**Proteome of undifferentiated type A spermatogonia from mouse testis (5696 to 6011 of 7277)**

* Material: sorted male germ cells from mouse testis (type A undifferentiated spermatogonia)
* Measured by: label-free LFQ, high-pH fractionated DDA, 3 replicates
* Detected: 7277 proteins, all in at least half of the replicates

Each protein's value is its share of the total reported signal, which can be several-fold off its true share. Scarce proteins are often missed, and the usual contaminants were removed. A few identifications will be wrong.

* Thy1, Thy-1 membrane glycoprotein [P01831] | 4.5 ppm
* Scrn1, Secernin-1 [Q9CZC8] | 4.5 ppm
* Hmx1, Homeobox protein HMX1 [O70218] | 4.5 ppm
* Sav1, Protein salvador homolog 1 [Q8VEB2] | 4.5 ppm
* Zc2hc1a, Zinc finger C2HC domain-containing protein 1A [Q8BJH1] | 4.5 ppm
* Cnrip1, CB1 cannabinoid receptor-interacting protein 1 [Q5M8N0] | 4.5 ppm
* Coa8, Cytochrome c oxidase assembly factor 8 [Q9CQW7] | 4.5 ppm
* Rpgr, X-linked retinitis pigmentosa GTPase regulator [Q9R0X5] | 4.5 ppm
* Adad2, Adenosine deaminase domain-containing protein 2 [Q9D5P4] | 4.5 ppm
* Lrrc1, Leucine-rich repeat-containing protein 1 [Q80VQ1] | 4.5 ppm
* Ppt2, Lysosomal thioesterase PPT2 [O35448] | 4.5 ppm
* Wdr83, WD repeat domain-containing protein 83 [Q9DAJ4] | 4.5 ppm
* Dtx3l, E3 ubiquitin-protein ligase DTX3L [Q3UIR3] | 4.5 ppm
* Pars2, Probable proline--tRNA ligase, mitochondrial [Q8CFI5] | 4.5 ppm
* Ctnnbip1, Beta-catenin-interacting protein 1 [Q9JJN6] | 4.4 ppm
* Vav1, Proto-oncogene vav [P27870] | 4.4 ppm
* Atp6v1e2, V-type proton ATPase subunit E 2 [Q9D593] | 4.4 ppm
* Akap17b, A-kinase anchor protein 17B [A2A3V1] | 4.4 ppm
* Sigmar1, Sigma non-opioid intracellular receptor 1 [O55242] | 4.4 ppm
* Custos, Protein CUSTOS [Q3UY34] | 4.4 ppm
* Apoe, Apolipoprotein E [P08226] | 4.4 ppm
* Hebp1, Heme-binding protein 1 [Q9R257] | 4.4 ppm
* Zeb2, Zinc finger E-box-binding homeobox 2 [Q9R0G7] | 4.4 ppm
* Trim44, Tripartite motif-containing protein 44 [Q9QXA7] | 4.4 ppm
* Usp22, Ubiquitin carboxyl-terminal hydrolase 22 [Q5DU02] | 4.4 ppm
* Nutm1, NUT family member 1 [Q8BHP2] | 4.4 ppm
* Clock, Circadian locomoter output cycles protein kaput [O08785] | 4.4 ppm
* Plekhg2, Pleckstrin homology domain-containing family G member 2 [Q6KAU7] | 4.4 ppm
* Odr4, Protein odr-4 homolog [Q4PJX1] | 4.4 ppm
* Irgq, Immunity-related GTPase family Q protein [Q8VIM9] | 4.4 ppm
* Nadk, NAD kinase [P58058] | 4.4 ppm
* Bpgm, Bisphosphoglycerate mutase [P15327] | 4.4 ppm
* Rab3d, Ras-related protein Rab-3D [P35276] | 4.4 ppm
* Zcrb1, Zinc finger CCHC-type and RNA-binding motif-containing protein 1 [Q9CZ96] | 4.4 ppm
* Rabl3, Rab-like protein 3 [Q9D4V7] | 4.4 ppm
* Map2k5, Dual specificity mitogen-activated protein kinase kinase 5 [Q9WVS7] | 4.4 ppm
* Lama2, Laminin subunit alpha-2 [Q60675] | 4.4 ppm
* Get1, Guided entry of tail-anchored proteins factor 1 [Q8K0D7] | 4.4 ppm
* Zfp2/Znf182, Zinc finger protein ZFP2 [P08043] | 4.4 ppm
* Riok3, Serine/threonine-protein kinase RIO3 [Q9DBU3] | 4.3 ppm
* Cdr2l, Cerebellar degeneration-related protein 2-like [A2A6T1] | 4.3 ppm
* Reep6, Receptor expression-enhancing protein 6 [Q9JM62] | 4.3 ppm
* Wdr20, WD repeat-containing protein 20 [Q9D5R2] | 4.3 ppm
* Ap1g2, AP-1 complex subunit gamma-like 2 [O88512] | 4.3 ppm
* Vat1l, Synaptic vesicle membrane protein VAT-1 homolog-like [Q80TB8] | 4.3 ppm
* Fkbpl, FK506-binding protein-like [O35450] | 4.3 ppm
* Nrm, Nurim [Q8VC65] | 4.3 ppm
* Gnb4, Guanine nucleotide-binding protein subunit beta-4 [P29387] | 4.3 ppm
* Yif1a, Protein YIF1A [Q91XB7] | 4.3 ppm
* Egln1, Egl nine homolog 1 [Q91YE3] | 4.3 ppm
* Themis2, Protein THEMIS2 [Q91YX0] | 4.3 ppm
* Kdm6a, Lysine-specific demethylase 6A [O70546] | 4.3 ppm
* Cspp1, Centrosome and spindle pole associated protein 1 [B2RX88] | 4.3 ppm
* Ccdc137, Coiled-coil domain-containing protein 137 [Q8R0K4] | 4.3 ppm
* Gli3, Transcriptional activator GLI3 [Q61602] | 4.3 ppm
* Rragc, Ras-related GTP-binding protein C [Q99K70] | 4.3 ppm
* Ccnd1, G1/S-specific cyclin-D1 [P25322] | 4.3 ppm
* Cox20, Cytochrome c oxidase assembly protein COX20, mitochondrial [Q9D7J4] | 4.3 ppm
* Mfsd10, Major facilitator superfamily domain-containing protein 10 [Q9D2V8] | 4.3 ppm
* Bbs4, BBSome complex member BBS4 [Q8C1Z7] | 4.3 ppm
* Tbrg1, Transforming growth factor beta regulator 1 [Q3UB74] | 4.3 ppm
* Zglp1, GATA-type zinc finger protein 1 [Q1WG82] | 4.2 ppm
* Steep1, STING ER exit protein [Q8VDP2] | 4.2 ppm
* Cpd, Carboxypeptidase D [O89001] | 4.2 ppm
* Tmem41a, Transmembrane protein 41A [Q9D8U2] | 4.2 ppm
* Pik3r1, Phosphatidylinositol 3-kinase regulatory subunit alpha [P26450] | 4.2 ppm
* Them6, Protein THEM6 [Q80ZW2] | 4.2 ppm
* Ube2j2, Ubiquitin-conjugating enzyme E2 J2 [Q6P073] | 4.2 ppm
* Rnf126, E3 ubiquitin-protein ligase RNF126 [Q91YL2] | 4.2 ppm
* Isca1, Iron-sulfur cluster assembly 1 homolog, mitochondrial [Q9D924] | 4.2 ppm
* Spint1, Kunitz-type protease inhibitor 1 [Q9R097] | 4.2 ppm
* Q9CRC3, UPF0235 protein C15orf40 homolog | 4.2 ppm, seen in 2 of 3
* Wnk2, Serine/threonine-protein kinase WNK2 [Q3UH66] | 4.2 ppm
* Tinf2, TERF1-interacting nuclear factor 2 [Q9QXG9] | 4.2 ppm
* Rfx3, Transcription factor RFX3 [P48381] | 4.2 ppm
* Stim2, Stromal interaction molecule 2 [P83093] | 4.2 ppm
* Acp2, Lysosomal acid phosphatase [P24638] | 4.2 ppm
* Pbxip1, Pre-B-cell leukemia transcription factor-interacting protein 1 [Q3TVI8] | 4.2 ppm
* Abi2, Abl interactor 2 [P62484] | 4.2 ppm
* Sh3gl2, Endophilin-A1 [Q62420] | 4.2 ppm
* Ift52, Intraflagellar transport protein 52 homolog [Q62559] | 4.2 ppm
* Vps8, Vacuolar protein sorting-associated protein 8 homolog [Q0P5W1] | 4.2 ppm
* Pced1b, PC-esterase domain-containing protein 1B [Q8BGX1] | 4.2 ppm
* Gorasp1, Golgi reassembly-stacking protein 1 [Q91X51] | 4.2 ppm
* Znf787, Zinc finger protein 787 [Q8BIF9] | 4.2 ppm
* Dph7, Diphthine methyltransferase [Q9CYU6] | 4.2 ppm
* Snx19, Sorting nexin-19 [Q6P4T1] | 4.2 ppm
* Chka, Choline kinase alpha [O54804] | 4.1 ppm
* Xpr1, Solute carrier family 53 member 1 [Q9Z0U0] | 4.1 ppm
* Fos, Protein c-Fos [P01101] | 4.1 ppm
* Cdan1, Codanin-1 [Q8CC12] | 4.1 ppm
* Rbms1/Rbms3, RNA-binding motif, single-stranded-interacting protein 1 [Q91W59] | 4.1 ppm
* Trappc2, Trafficking protein particle complex subunit 2 [Q9CQP2] | 4.1 ppm
* Pex39, Peroxisomal biogenesis factor 39 [Q9D727] | 4.1 ppm
* Arfip2, Arfaptin-2 [Q8K221] | 4.1 ppm
* Rbck1, RanBP-type and C3HC4-type zinc finger-containing protein 1 [Q9WUB0] | 4.1 ppm
* Dhcr24, Delta(24)-sterol reductase [Q8VCH6] | 4.1 ppm
* Aktip, AKT-interacting protein [Q64362] | 4.1 ppm
* Zbtb3, Zinc finger and BTB domain-containing protein 3 [Q91X45] | 4.1 ppm
* Hic1, Hypermethylated in cancer 1 protein [Q9R1Y5] | 4.1 ppm
* Epb41l1, Band 4.1-like protein 1 [Q9Z2H5] | 4.1 ppm
* Nfatc3, Nuclear factor of activated T-cells, cytoplasmic 3 [P97305] | 4.1 ppm
* Ece1, Endothelin-converting enzyme 1 [Q4PZA2] | 4.1 ppm
* Nudt15, Nucleotide triphosphate diphosphatase NUDT15 [Q8BG93] | 4.1 ppm
* Cep250, Centrosome-associated protein CEP250 [Q60952] | 4.1 ppm
* Camsap2, Calmodulin-regulated spectrin-associated protein 2 [Q8C1B1] | 4.1 ppm
* Mthfr, Methylenetetrahydrofolate reductase (NADPH) [Q9WU20] | 4.1 ppm
* Glcci1, Glucocorticoid-induced transcript 1 protein [Q8K3I9] | 4.1 ppm
* Ripk2, Receptor-interacting serine/threonine-protein kinase 2 [P58801] | 4.1 ppm
* Ilvbl, 2-hydroxyacyl-CoA lyase 2 [Q8BU33] | 4.1 ppm
* Xxylt1, Xyloside xylosyltransferase 1 [Q3U4G3] | 4.1 ppm
* Lrch2, Leucine-rich repeat and calponin homology domain-containing protein 2 [Q3UMG5] | 4.1 ppm
* Chchd5, Coiled-coil-helix-coiled-coil-helix domain-containing protein 5 [Q9CQP3] | 4.1 ppm
* Kxd1, KxDL motif-containing protein 1 [Q80XH1] | 4.1 ppm
* Rexo1, RNA exonuclease 1 homolog [Q7TT28] | 4.1 ppm
* Zc3h3, Zinc finger CCCH domain-containing protein 3 [Q8CHP0] | 4.1 ppm
* Cenpo, Centromere protein O [Q8K015] | 4.1 ppm
* Kif13a, Kinesin-like protein KIF13A [Q9EQW7] | 4.1 ppm
* Tle1, Transducin-like enhancer protein 1 [Q62440] | 4 ppm
* Pou3f1, POU domain, class 3, transcription factor 1 [P21952] | 4 ppm
* Glis3, Zinc finger protein GLIS3 [Q6XP49] | 4 ppm
* Evi5, Ecotropic viral integration site 5 protein [P97366] | 4 ppm
* Cdc42bpa, Serine/threonine-protein kinase MRCK alpha [Q3UU96] | 4 ppm
* Bad, Bcl2-associated agonist of cell death [Q61337] | 4 ppm
* Slc33a1, Acetyl-coenzyme A transporter 1 [Q99J27] | 4 ppm
* Rrp36, Ribosomal RNA processing protein 36 homolog [Q3UFY0] | 4 ppm
* Tom1l1, TOM1-like protein 1 [Q923U0] | 4 ppm
* Ntaq1, Protein N-terminal glutamine amidohydrolase [Q80WB5] | 4 ppm, seen in 2 of 3
* Zfyve21, Zinc finger FYVE domain-containing protein 21 [Q8VCM3] | 4 ppm
* Atg101, Autophagy-related protein 101 [Q9D8Z6] | 4 ppm
* Tgs1, Trimethylguanosine synthase [Q923W1] | 4 ppm
* Sp2, Transcription factor Sp2 [Q9D2H6] | 4 ppm
* Q80WR5, UPF0688 protein C1orf174 homolog | 4 ppm
* Nfyb, Nuclear transcription factor Y subunit beta [P63139] | 4 ppm, seen in 2 of 3
* Inha, Inhibin alpha chain [Q04997] | 4 ppm
* Pop7, Ribonuclease P protein subunit p20 [Q9DCH2] | 4 ppm
* B4galt1, Beta-1,4-galactosyltransferase 1 [P15535] | 4 ppm
* Nfatc2, Nuclear factor of activated T-cells, cytoplasmic 2 [Q60591] | 4 ppm
* Cdca2, Cell division cycle-associated protein 2 [Q14B71] | 4 ppm
* Pla2g4a, Cytosolic phospholipase A2 [P47713] | 4 ppm
* Rundc3b, RUN domain-containing protein 3B [Q6PDC0] | 4 ppm
* Dcun1d2, DCN1-like protein 2 [Q8BZJ7] | 4 ppm
* Thap11, THAP domain-containing protein 11 [Q9JJD0] | 4 ppm
* Ammecr1l, AMMECR1-like protein [Q8JZZ6] | 4 ppm
* Rab3b/Rab3c, Ras-related protein Rab-3B [Q9CZT8] | 4 ppm
* Crcp, DNA-directed RNA polymerase III subunit RPC9 [O35427] | 4 ppm
* Snrnp48, U11/U12 small nuclear ribonucleoprotein 48 kDa protein [Q9D361] | 4 ppm
* Ccnb1ip1, E3 ubiquitin-protein ligase CCNB1IP1 [D3Z3K2] | 4 ppm
* Fam117b, Protein FAM117B [Q3U3E2] | 4 ppm
* Senp6, Sentrin-specific protease 6 [Q6P7W0] | 3.9 ppm
* Bbs7, BBSome complex member BBS7 [Q8K2G4] | 3.9 ppm
* Jup, Junction plakoglobin [Q02257] | 3.9 ppm
* Commd5, COMM domain-containing protein 5 [Q8R395] | 3.9 ppm
* Slc9a1, Sodium/hydrogen exchanger 1 [Q61165] | 3.9 ppm
* Ino80c, INO80 complex subunit C [Q8BHA0] | 3.9 ppm
* Cxxc5, CXXC-type zinc finger protein 5 [Q91WA4] | 3.9 ppm
* Exoc6, Exocyst complex component 6 [Q8R313] | 3.9 ppm
* Cox7c, Cytochrome c oxidase subunit 7C, mitochondrial [P17665] | 3.9 ppm
* Dlg3, Disks large homolog 3 [P70175] | 3.9 ppm
* Cpt1b, Carnitine O-palmitoyltransferase 1, muscle isoform [Q924X2] | 3.9 ppm
* Bst2, Bone marrow stromal antigen 2 [Q8R2Q8] | 3.9 ppm
* Ppp3cb, Serine/threonine-protein phosphatase 2B catalytic subunit beta isoform [P48453] | 3.9 ppm
* Tmem67, Meckelin [Q8BR76] | 3.9 ppm
* Mon1b, Vacuolar fusion protein MON1 homolog B [Q8BMQ8] | 3.9 ppm
* Limk1, LIM domain kinase 1 [P53668] | 3.9 ppm
* Rasa4, Ras GTPase-activating protein 4 [Q6PFQ7] | 3.9 ppm
* Nckap1l, Nck-associated protein 1-like [Q8K1X4] | 3.9 ppm
* Aldh3a1, Aldehyde dehydrogenase, dimeric NADP-preferring [P47739] | 3.9 ppm
* Clcn6, H(+)/Cl(-) exchange transporter 6 [O35454] | 3.9 ppm
* Ttc8, Tetratricopeptide repeat protein 8 [Q8VD72] | 3.9 ppm
* Zfx, Zinc finger X-chromosomal protein [P17012] | 3.9 ppm
* Myadm, Myeloid-associated differentiation marker [O35682] | 3.9 ppm
* Yju2b, Probable splicing factor YJU2B [Q9D516] | 3.9 ppm
* Pomt1, Protein O-mannosyl-transferase 1 [Q8R2R1] | 3.9 ppm
* Knstrn, Small kinetochore-associated protein [Q9D9Z1] | 3.9 ppm
* Rpe, Ribulose-phosphate 3-epimerase [Q8VEE0] | 3.9 ppm
* Kat2a, Histone acetyltransferase KAT2A [Q9JHD2] | 3.9 ppm
* Atxn1l, Ataxin-1-like [P0C7T6] | 3.9 ppm
* Amfr, E3 ubiquitin-protein ligase AMFR [Q9R049] | 3.8 ppm
* Topors, E3 ubiquitin-protein ligase Topors [Q80Z37] | 3.8 ppm
* Sdk1, Protein sidekick-1 [Q3UH53] | 3.8 ppm
* Ppp1r14a, Protein phosphatase 1 regulatory subunit 14A [Q91VC7] | 3.8 ppm
* Gtf2ird2, General transcription factor II-I repeat domain-containing protein 2 [Q99NI3] | 3.8 ppm
* Igbp1b, Immunoglobulin-binding protein 1b [Q9QZ29] | 3.8 ppm
* Vmp1, Vacuole membrane protein 1 [Q99KU0] | 3.8 ppm
* Rc3h1, Roquin-1 [Q4VGL6] | 3.8 ppm
* Dmac2, Distal membrane-arm assembly complex protein 2 [Q9D7K5] | 3.8 ppm
* Scoc, Short coiled-coil protein [Q78YZ6] | 3.8 ppm
* Polr3k, DNA-directed RNA polymerase III subunit RPC10 [Q9CQZ7] | 3.8 ppm
* Plcl1, Inactive phospholipase C-like protein 1 [Q3USB7] | 3.8 ppm
* Rnf7, RING-box protein 2 [Q9WTZ1] | 3.8 ppm, seen in 2 of 3
* Ehbp1l1, EH domain-binding protein 1-like protein 1 [Q99MS7] | 3.8 ppm
* Cpeb1, Cytoplasmic polyadenylation element-binding protein 1 [P70166] | 3.8 ppm
* Itgb3bp, Centromere protein R [Q9CQ82] | 3.8 ppm
* Ndrg4, Protein NDRG4 [Q8BTG7] | 3.8 ppm
* Trp53i11, Tumor protein p53-inducible protein 11 [Q4QQM4] | 3.8 ppm
* Hdac5, Histone deacetylase 5 [Q9Z2V6] | 3.8 ppm
* Glyctk, Glycerate kinase [Q8QZY2] | 3.8 ppm
* Rab11fip1, Rab11 family-interacting protein 1 [Q9D620] | 3.8 ppm
* Mtcl2, Microtubule cross-linking factor 2 [E1U8D0] | 3.8 ppm
* Mtrr, Methionine synthase reductase [Q8C1A3] | 3.8 ppm
* Ppp1r13l, RelA-associated inhibitor [Q5I1X5] | 3.8 ppm
* Znhit6, Box C/D snoRNA protein 1 [Q3UFB2] | 3.8 ppm
* Stat6, Signal transducer and transcription activator 6 [P52633] | 3.8 ppm
* Tmem263, Transmembrane protein 263 [Q9DAM7] | 3.8 ppm
* Mmtag2, Multiple myeloma tumor-associated protein 2 homolog [Q99LX5] | 3.8 ppm
* Snx11, Sorting nexin-11 [Q91WL6] | 3.8 ppm
* Slc25a32, Solute carrier family 25 member 32 [Q8BMG8] | 3.8 ppm
* Ticrr, Treslin [Q8BQ33] | 3.8 ppm
* Sik2, Serine/threonine-protein kinase SIK2 [Q8CFH6] | 3.8 ppm
* Suv39h1, Histone-lysine N-methyltransferase SUV39H1 [O54864] | 3.7 ppm
* Rabggtb, Geranylgeranyl transferase type-2 subunit beta [P53612] | 3.7 ppm
* Rmnd1, Required for meiotic nuclear division protein 1 homolog [Q8CI78] | 3.7 ppm
* Lcor, Ligand-dependent corepressor [Q6ZPI3] | 3.7 ppm
* Pde4dip, Myomegalin [Q80YT7] | 3.7 ppm
* Cdh2, Cadherin-2 [P15116] | 3.7 ppm
* Pcbd2, Pterin-4-alpha-carbinolamine dehydratase 2 [Q9CZL5] | 3.7 ppm
* Rfxap, Regulatory factor X-associated protein [Q8VCG9] | 3.7 ppm
* Pmvk, Phosphomevalonate kinase [Q9D1G2] | 3.7 ppm
* Klhl12, Kelch-like protein 12 [Q8BZM0] | 3.7 ppm
* Syk, Tyrosine-protein kinase SYK [P48025] | 3.7 ppm
* Rps6kb1, Ribosomal protein S6 kinase beta-1 [Q8BSK8] | 3.7 ppm
* Lrif1, Ligand-dependent nuclear receptor-interacting factor 1 [Q8CDD9] | 3.7 ppm
* Zmat1, Zinc finger matrin-type protein 1 [Q3V0C1] | 3.7 ppm
* Copz2, Coatomer subunit zeta-2 [Q9JHH9] | 3.7 ppm
* Mysm1, Deubiquitinase MYSM1 [Q69Z66] | 3.7 ppm
* Alg11, GDP-Man:Man(3)GlcNAc(2)-PP-Dol alpha-1,2-mannosyltransferase [Q3TZM9] | 3.7 ppm
* Ptcd1, Pentatricopeptide repeat-containing protein 1, mitochondrial [Q8C2E4] | 3.7 ppm
* Trerf1, Transcriptional-regulating factor 1 [Q8BXJ2] | 3.7 ppm
* Mrps18c, Small ribosomal subunit protein bS18m [Q8R2L5] | 3.7 ppm
* Panx1, Pannexin-1 [Q9JIP4] | 3.7 ppm
* Nid2, Nidogen-2 [O88322] | 3.7 ppm
* Prkab1, 5'-AMP-activated protein kinase subunit beta-1 [Q9R078] | 3.7 ppm
* Nr2f6, Nuclear receptor subfamily 2 group F member 6 [P43136] | 3.7 ppm
* Dennd5a, DENN domain-containing protein 5A [Q6PAL8] | 3.7 ppm
* Gramd1b, Protein Aster-B [Q80TI0] | 3.7 ppm
* Tmed8, Protein TMED8 [Q3UHI4] | 3.7 ppm
* Itgb5, Integrin beta-5 [O70309] | 3.7 ppm
* Rcc1l, RCC1-like G exchanging factor-like protein [Q9CYF5] | 3.7 ppm
* Pigo, GPI ethanolamine phosphate transferase 3, catalytic subunit [Q9JJI6] | 3.6 ppm
* Acrbp, Acrosin-binding protein [Q3V140] | 3.6 ppm
* Zdhhc3, Palmitoyltransferase ZDHHC3 [Q8R173] | 3.6 ppm
* Pik3ca, Phosphatidylinositol 4,5-bisphosphate 3-kinase catalytic subunit alpha isoform [P42337] | 3.6 ppm
* Nubpl, Iron-sulfur cluster transfer protein NUBPL [Q9CWD8] | 3.6 ppm
* Leng1, Leukocyte receptor cluster member 1 homolog [Q9DB98] | 3.6 ppm
* Cdc42se2, CDC42 small effector protein 2 [Q8BGH7] | 3.6 ppm
* Pacc1, Proton-activated chloride channel [Q9D771] | 3.6 ppm
* Plin1, Perilipin-1 [Q8CGN5] | 3.6 ppm
* Mtmr4, Phosphatidylinositol-3,5-bisphosphate 3-phosphatase MTMR4 [Q91XS1] | 3.6 ppm
* Rp2, Protein XRP2 [Q9EPK2] | 3.6 ppm
* Ercc1, DNA excision repair protein ERCC-1 [P07903] | 3.6 ppm
* Stx1b, Syntaxin-1B [P61264] | 3.6 ppm
* Nde1, Nuclear distribution protein nudE homolog 1 [Q9CZA6] | 3.6 ppm
* Trim23, E3 ubiquitin-protein ligase TRIM23 [Q8BGX0] | 3.6 ppm
* Dlk1, Protein delta homolog 1 [Q09163] | 3.6 ppm
* Chd5, Chromodomain-helicase-DNA-binding protein 5 [A2A8L1] | 3.6 ppm
* Znf76, Zinc finger protein 76 [Q8BMU0] | 3.6 ppm
* Mlf1, Myeloid leukemia factor 1 [Q9QWV4] | 3.6 ppm
* Cenatac, Centrosomal AT-AC splicing factor [Q4VA36] | 3.6 ppm
* Tecpr1, Tectonin beta-propeller repeat-containing protein 1 [Q80VP0] | 3.6 ppm
* Prkab2, 5'-AMP-activated protein kinase subunit beta-2 [Q6PAM0] | 3.6 ppm
* Abcg2, Broad substrate specificity ATP-binding cassette transporter ABCG2 [Q7TMS5] | 3.6 ppm
* Phf12, PHD finger protein 12 [Q5SPL2] | 3.6 ppm
* Jagn1, Protein jagunal homolog 1 [Q5XKN4] | 3.6 ppm
* Slbp, Histone RNA hairpin-binding protein [P97440] | 3.6 ppm
* Raver2, Ribonucleoprotein PTB-binding 2 [Q7TPD6] | 3.6 ppm
* Rnf115, E3 ubiquitin-protein ligase RNF115 [Q9D0C1] | 3.6 ppm, seen in 2 of 3
* Samd1, Sterile alpha motif domain-containing protein 1 [D3YXK1] | 3.6 ppm
* Nckipsd, NCK-interacting protein with SH3 domain [Q9ESJ4] | 3.6 ppm
* Dnajb13, DnaJ homolog subfamily B member 13 [Q80Y75] | 3.6 ppm
* Ankrd10, Ankyrin repeat domain-containing protein 10 [Q99LW0] | 3.6 ppm
* Mdm4, Protein Mdm4 [O35618] | 3.6 ppm
* Trit1, tRNA dimethylallyltransferase [Q80UN9] | 3.5 ppm
* Gemin7, Gem-associated protein 7 [Q9CWY4] | 3.5 ppm
* Ap5z1, AP-5 complex subunit zeta-1 [Q3U829] | 3.5 ppm
* Phf13, PHD finger protein 13 [Q8K2W6] | 3.5 ppm
* Tmlhe, Trimethyllysine dioxygenase, mitochondrial [Q91ZE0] | 3.5 ppm
* Tulp3, Tubby-related protein 3 [O88413] | 3.5 ppm
* Asxl1, Polycomb group protein ASXL1 [P59598] | 3.5 ppm
* Fv4, MLV-related proviral Env polyprotein [P10404] | 3.5 ppm
* Haus2, HAUS augmin-like complex subunit 2 [Q9CQS9] | 3.5 ppm
* Ino80, Chromatin-remodeling ATPase INO80 [Q6ZPV2] | 3.5 ppm
* Tmem177, Transmembrane protein 177 [Q8BPE4] | 3.5 ppm
* Egr2, E3 SUMO-protein ligase EGR2 [P08152] | 3.5 ppm
* Cdk20, Cyclin-dependent kinase 20 [Q9JHU3] | 3.5 ppm
* Pagr1a, PAXIP1-associated glutamate-rich protein 1A [Q99L02] | 3.5 ppm
* Ccnt2, Cyclin-T2 [Q7TQK0] | 3.5 ppm
* Tyk2, Non-receptor tyrosine-protein kinase TYK2 [Q9R117] | 3.5 ppm
* Mto1, 5-taurinomethyluridine-[tRNA] synthase subunit MTO1, mitochondrial [Q923Z3] | 3.5 ppm
* Cdk10, Cyclin-dependent kinase 10 [Q3UMM4] | 3.5 ppm
* Trim35, E3 ubiquitin-protein ligase TRIM35 [Q8C006] | 3.5 ppm
* Bloc1s4, Biogenesis of lysosome-related organelles complex 1 subunit 4 [Q8VED2] | 3.5 ppm
* Jcad, Junctional cadherin 5-associated protein [Q5DTX6] | 3.5 ppm
* Zmynd11, Zinc finger MYND domain-containing protein 11 [Q8R5C8] | 3.5 ppm
* Triap1, TP53-regulated inhibitor of apoptosis 1 [Q9D8Z2] | 3.5 ppm
* Ndufa11, NADH dehydrogenase [ubiquinone] 1 alpha subcomplex subunit 11 [Q9D8B4] | 3.5 ppm
* Lipa, Lysosomal acid lipase/cholesteryl ester hydrolase [Q9Z0M5] | 3.5 ppm
* Ubr1, E3 ubiquitin-protein ligase UBR1 [O70481] | 3.5 ppm
* Ttf1, Transcription termination factor 1 [Q62187] | 3.5 ppm
* Casp1, Caspase-1 [P29452] | 3.5 ppm
* E2f5, Transcription factor E2F5 [Q61502] | 3.5 ppm
* Stard7, StAR-related lipid transfer protein 7, mitochondrial [Q8R1R3] | 3.5 ppm
* Slc30a5, Proton-coupled zinc antiporter SLC30A5 [Q8R4H9] | 3.5 ppm
* Atg12, Ubiquitin-like protein ATG12 [Q9CQY1] | 3.5 ppm
* Atf2, Cyclic AMP-dependent transcription factor ATF-2 [P16951] | 3.5 ppm
* Sorl1, Sortilin-related receptor [O88307] | 3.5 ppm
* Bet1l, BET1-like protein [O35153] | 3.4 ppm
* Coa6, Cytochrome c oxidase assembly factor 6 homolog [Q8BGD8] | 3.4 ppm, seen in 2 of 3
* Dmac1, Distal membrane-arm assembly complex protein 1 [Q9CQ00] | 3.4 ppm
* Znf24, Zinc finger protein 24 [Q91VN1] | 3.4 ppm
* Bap1, Ubiquitin carboxyl-terminal hydrolase BAP1 [Q99PU7] | 3.4 ppm
* Odad4, Outer dynein arm-docking complex subunit 4 [Q9D4B2] | 3.4 ppm
* Pcgf1, Polycomb group RING finger protein 1 [Q8R023] | 3.4 ppm
* Tfdp1, Transcription factor Dp-1 [Q08639] | 3.4 ppm
* E2f6, Transcription factor E2F6 [O54917] | 3.4 ppm
* Chfr, E3 ubiquitin-protein ligase CHFR [Q810L3] | 3.4 ppm